## Rattus norvegicus Hcfc1 – Host cell factor 1 [D3ZN95]

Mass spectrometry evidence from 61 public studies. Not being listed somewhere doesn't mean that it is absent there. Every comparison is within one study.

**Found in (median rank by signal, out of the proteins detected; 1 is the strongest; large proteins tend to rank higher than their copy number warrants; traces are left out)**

  thymus  #140 of 3800 (1 study)
  Sertoli cells  #340 of 4400 (1 study)
  heart primordium  #550 of 7200 (1 study)
  primitive heart tube  #730 of 7100 (1 study)
  oligodendrocyte precursor cells  #560 of 3400 (1 study)
  INS-1E cells  #820 of 6300 (2 studies, 600 to 1100)
  INS-1 832/13 cells  #620 of 3200 (1 study)
  INS-1 cells  #770 of 5000 (1 study)
  RCS cells  #640 of 3400 (1 study)
  R28 cells  #740 of 4200 (1 study)
  cerebellum molecular layer  #930 of 5100 (1 study)
  PC12 cells  #840 of 3700 (2 studies, 290 to 1400)
  ovary  #690 of 2400 (1 study)
  neurointermediate lobe of pituitary  #1200 of 7400 (2 studies, 1000 to 1400)
  astrocytes  #870 of 3700 (1 study)
  NR8383 cells  #1300 of 6000 (1 study)
  ependymal cells  #560 of 1100 (1 study)
  spermatids  #1100 of 4200 (1 study)
  spinal cord  #1300 of 6200 (3 studies, 1100 to 3500)
  lung  #1600 of 7600 (2 studies, 1200 to 1900)
  lateral septum  #1100 of 3800 (1 study)
  spermatocytes  #1200 of 4300 (1 study)
  cultured neuronal cells  #1500 of 6300 (1 study)
  cerebellar white matter  #1300 of 4900 (1 study)
  frontal cortex  #1600 of 5800 (2 studies, 830 to 2400)
  cardiomyocytes  #1500 of 4700 (2 studies, 800 to 2100)
  bone marrow mesenchymal stromal cells  #1900 of 7300 (1 study)
  cortical neurons  #1300 of 3300 (2 studies, 1100 to 1400)
  right atrium  #1700 of 5700 (1 study)
  atrial cardiomyocytes  #1600 of 4400 (1 study)
  left atrium  #1800 of 5600 (1 study)
  prostate  #1500 of 3900 (1 study)
  brain  #1900 of 5700 (2 studies, 1500 to 2200)
  cardiomyocyte-neuron co-culture  #1200 of 2500 (1 study)
  submandibular gland  #1900 of 4700 (1 study)
  left ventricle  #2100 of 5400 (1 study)
  right ventricle  #2100 of 5300 (1 study)
  heart  #2200 of 5500 (4 studies, 1500 to 3000)
  cerebral cortex  #1900 of 3900 (1 study)
  medial prefrontal cortex  #2000 of 4500 (1 study)
  nucleus accumbens  #2500 of 5900 (2 studies, 1800 to 3100)
  kidney  #2800 of 7300 (3 studies, 1200 to 3000)
  medial amygdala  #2200 of 4500 (1 study)
  glomerulus  #2600 of 6200 (1 study)
  trigeminal ganglion  #2300 of 4800 (1 study)
  liver  #2200 of 3600 (6 studies, 1800 to 3000)
  heart left ventricle  #2300 of 3900 (1 study)
  testis  #2800 of 5600 (1 study)
  hippocampus  #2800 of 5200 (6 studies, 1900 to 3100)
  skeletal muscle  #2300 of 3400 (1 study)
  kidney tubules  #3200 of 5900 (1 study)

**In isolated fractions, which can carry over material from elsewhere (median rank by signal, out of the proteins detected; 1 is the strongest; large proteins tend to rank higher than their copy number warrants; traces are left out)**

  INS-1E cells, membranes  #580 of 9300 (1 study)
  INS-1E cells, nucleus  #1400 of 9300 (1 study)
  frontal cortex, synaptosomes  #1300 of 6700 (1 study)
  INS-1E cells, cytoplasm  #1800 of 6800 (1 study)

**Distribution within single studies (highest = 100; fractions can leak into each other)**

  fractions of INS-1E cells: membranes 100, whole 48, nucleus 43, cytoplasm 24

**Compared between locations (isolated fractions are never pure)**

  cytoplasm vs total lysate — Rattus norvegicus INS-1E cells — 2.6-fold lower (n=3)
  membrane fraction vs total lysate — Rattus norvegicus INS-1E cells — 1.6-fold higher (n=3)
  lung vs kidney — Rattus norvegicus — 1.5-fold higher (n=4)